VIT_08s0040g01870 60S ribosomal protein L12 in Vitis vinifera

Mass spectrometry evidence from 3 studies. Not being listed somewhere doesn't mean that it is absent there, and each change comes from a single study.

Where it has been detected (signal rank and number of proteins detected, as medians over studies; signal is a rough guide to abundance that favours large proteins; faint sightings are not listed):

• leaf petiole (Vitis vinifera with Grapevine red blotch virus) — no. 120 of 4000 (1 study)
• leaf petiole — no. 130 of 3900 (1 study)
• berry mesocarp — no. 120 of 1400 (1 study)
• young leaf (Vitis vinifera with Grapevine red blotch virus) — no. 220 of 2400 (1 study)
• young leaf — no. 240 of 2400 (1 study)
• berry skin (Vitis vinifera with Vitis berlandieri with Vitis riparia) — no. 190 of 1000 (1 study)
• leaf — no. 360 of 2900 (1 study)
• leaf (Vitis vinifera with Grapevine red blotch virus) — no. 380 of 3000 (1 study)
• berry skin (Vitis vinifera with Vitis labrusca) — no. 210 of 820 (1 study)
• berry skin — no. 240 of 1000 (1 study)

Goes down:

• veraison vs pre-veraison [berry mesocarp of Niagara Rosada grapevine]: 1.7x (n=3)
• post-veraison vs pre-veraison [berry mesocarp of Niagara Rosada grapevine]: 3.6x (n=3)
• post-veraison vs veraison [berry mesocarp of Niagara Rosada grapevine]: 2.1x (n=3)